Title: Protein lin-52 homolog (Lin52), Mus musculus

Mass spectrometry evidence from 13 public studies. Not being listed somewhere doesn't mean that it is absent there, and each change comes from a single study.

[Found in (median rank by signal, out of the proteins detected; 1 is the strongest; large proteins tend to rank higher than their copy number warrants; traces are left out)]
lung adenocarcinoma cells | #960 of 5500 (1 study)
microglia | #1600 of 6300 (3 studies, 1300 to 6100)
mast cells | #1700 of 6600 (1 study)
round spermatids | #2500 of 7000 (1 study)
MIN6 cells | #3000 of 8300 (1 study)
stomach | #3300 of 7700 (1 study)
astrocytes | #3400 of 6200 (1 study)
CD8+ T cells | #5500 of 7900 (1 study)
hepatoma cells | #5900 of 8600 (1 study)

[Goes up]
intestinal epithelial cells isolated from the colon of mice; wild-type Citrobacter rodentium infection vs uninfected: 1.4× (n=2)
sorted male germ cells from mouse testis; zygotene vs leptotene spermatocytes: 1.7× (n=3)
sorted male germ cells from mouse testis; early pachytene vs zygotene spermatocytes: 2.8× (n=3)

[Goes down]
primary hepatocytes isolated from liver of adult male C57BL/6NTac mice and 2D-cultured vs liver of adult male C57BL/6NTac mice; 24 h 2D culture of primary hepatocytes vs whole liver: quantified only in Liver (n=8)
sorted male germ cells from mouse testis; round spermatids vs late diplotene spermatocytes: 2.3× (n=3)

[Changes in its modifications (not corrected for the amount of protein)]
S48 phosphorylation (Q8CD94): mouse embryonic stem cells (E14TG2a) differentiated towards epiblast-like cells; 30 min of epiblast-like cell induction vs untreated: 2.7× higher (n=4)